Ubiquitin like domain containing CTD phosphatase 1 (UBLCP1), Chlorocebus sabaeus

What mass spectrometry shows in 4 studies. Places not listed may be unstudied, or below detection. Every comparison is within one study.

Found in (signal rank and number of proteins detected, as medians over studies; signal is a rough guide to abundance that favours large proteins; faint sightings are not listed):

COS-7 cells; #2900 of 7900 (1 study)
Vero E6 cells; #2400 of 5100 (2 studies, 2100 to 2700)
Vero E6 cells (Chlorocebus sabaeus with Severe acute respiratory syndrome coronavirus 2); #2500 of 4400 (3 studies, 2400 to 2900)